## Long-chain fatty acid transport protein 3 (Slc27a3), Mus musculus

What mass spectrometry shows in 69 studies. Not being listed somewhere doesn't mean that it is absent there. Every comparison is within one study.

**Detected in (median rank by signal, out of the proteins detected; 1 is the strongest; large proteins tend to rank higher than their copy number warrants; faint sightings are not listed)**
Y1 cells	rank 850 of 3400 (1 study)
glomeruli	rank 1800 of 9700 (1 study)
granulosa cells	rank 1000 of 3200 (1 study)
cortex	rank 1600 of 6700 (1 study)
podocytes	rank 1200 of 3500 (1 study)
paw skin	rank 2100 of 6900 (2 studies, 1900 to 2300)
MH22a cells	rank 2100 of 6300 (1 study)
kidney glomerulus	rank 2600 of 8800 (1 study)
testis	rank 2400 of 6600 (6 studies, 1500 to 6000)
lung	rank 2900 of 8400 (5 studies, 2400 to 4200)
cortical thymic epithelial cells	rank 1800 of 2900 (1 study)
calvarial osteoblasts	rank 2400 of 4800 (1 study)
skin	rank 2600 of 5400 (2 studies, 1800 to 3500)
ovary	rank 3100 of 6900 (2 studies, 2800 to 3500)
muscle stem cells	rank 3100 of 6900 (1 study)
embryonic fibroblasts	rank 3100 of 6500 (10 studies, middle half 2600 to 4000)
posterior presomitic mesoderm	rank 3300 of 7400 (1 study)
GT1-7 cells	rank 2400 of 3700 (1 study)
anterior presomitic mesoderm	rank 3400 of 7500 (1 study)
colon	rank 3800 of 8800 (1 study)
round spermatids	rank 2900 of 5200 (1 study)
somites	rank 3700 of 7500 (1 study)
glomerulus	rank 3300 of 6100 (3 studies, 2500 to 3400)
MEF cells	rank 3100 of 5100 (1 study)
fibroblasts	rank 3900 of 7900 (1 study)
embryo	rank 3400 of 5700 (1 study)
dorsal root ganglion	rank 4200 of 8800 (2 studies, 3200 to 5200)
embryonic stem cells	rank 3800 of 7000 (6 studies, 2800 to 4600)
head	rank 3500 of 5800 (1 study)
cortical neurons	rank 4300 of 8600 (1 study)
pluripotent stem cells	rank 3900 of 7000 (1 study)
embryo head	rank 4100 of 7400 (1 study)
kidney	rank 4400 of 8100 (2 studies, 4300 to 4400)
thoracic aorta	rank 4500 of 7900 (1 study)
primary myoblasts	rank 4000 of 6000 (1 study)
subcutaneous white adipose tissue	rank 4100 of 6100 (1 study)
sciatic nerve	rank 4500 of 7000 (3 studies, 4200 to 4900)
spermatogonia	rank 4700 of 7300 (1 study)
spleen	rank 4600 of 6600 (1 study)
spinal cord stem cell cultures	rank 5100 of 7700 (1 study)
subcutaneous adipose tissue	rank 5400 of 8700 (1 study)
primary neurons	rank 5700 of 9200 (1 study)
thymus	rank 5300 of 8000 (1 study)
visceral adipose tissue	rank 5600 of 8700 (1 study)
hippocampal neurons	rank 5500 of 8000 (1 study)

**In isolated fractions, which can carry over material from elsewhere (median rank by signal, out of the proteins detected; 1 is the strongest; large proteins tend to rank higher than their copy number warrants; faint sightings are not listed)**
GT1-7 cells, light organelle pellet	rank 1000 of 3500 (1 study)

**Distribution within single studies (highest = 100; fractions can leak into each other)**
podocytes 100, mesangial cells 18, glomerular endothelial cells 13
paw skin 100, dorsal root ganglion 63, sciatic nerve 38
fractions of neural stem cells: nucleus 100, whole 65, cytosol 27

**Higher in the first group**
oxaliplatin (25 uM, 48 h) vs vehicle [cultured dorsal root ganglion explants of adult wild-type mice]: 1.5x (n=4)
Yamanaka factor induction (i4F-NES) vs control [cortex of E15.5 mouse embryos]: 11x (n=4)
72 h vs 0 h [mouse embryonic stem cell-derived gastruloids]: 1.7x (n=3)
96 h vs 0 h [mouse embryonic stem cell-derived gastruloids]: 1.6x (n=3)
120 h vs 0 h [mouse embryonic stem cell-derived gastruloids]: 2.6x (n=3)
osmotic stress (sucrose 450 mosm/L, 24 h) vs control medium, both mock transfected [mouse embryonic fibroblast (MEF) cells]: 2x (n=5)
osmotic stress (sucrose 450 mosm/L, 24 h) vs control medium, both Bpgm knockdown [mouse embryonic fibroblast (MEF) cells]: 1.9x (n=5)
14-week-old vs 4-week-old females [sciatic nerve of C57BL/6J mice]: 2.1x (n=3)
Mov10l1 conditional knockout vs littermate control [testes of adult mice]: 1.7x (n=5)

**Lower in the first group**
4 weeks vs 1 week of age [brain of C57BL/6J mice]: 2.6x (n=9)
24 h of epiblast-like cell induction vs untreated [mouse embryonic stem cells (E14TG2a) differentiated towards epiblast-like cells]: 2.5x (n=4)
72 h of epiblast-like cell induction vs untreated [mouse embryonic stem cells (E14TG2a) differentiated towards epiblast-like cells]: 2.5x (n=4)
epiblast-like stem cells (72 h) vs 2iL ground state [mouse E14Tg2a embryonic stem cells]: quantified only in 2iL ground state (n=3)
2iL to serum/LIF for 3 days vs 2iL [mouse E14Tg2a embryonic stem cells]: 1.7x (n=3)
4 weeks vs 1 week of age [kidney of C57BL/6J mice]: 3.7x (n=10)
cold (5 °C) vs thermoneutral (30 °C), 3 weeks [subcutaneous white adipose tissue of male C57BL/6J mice]: 1.8x (n=5)

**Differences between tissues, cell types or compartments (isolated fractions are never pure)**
brain capillary fraction vs whole brain lysate [Mus musculus]: 1.8x lower (n=4)
dorsal spinal cord vs dorsal root ganglia [Mus musculus]: 3.9x lower (n=6)
nucleus vs cytosol [mouse neural stem cells]: 3.7x higher (n=4)
podocytes vs endothelial cells [Mus musculus]: 8x higher (n=5)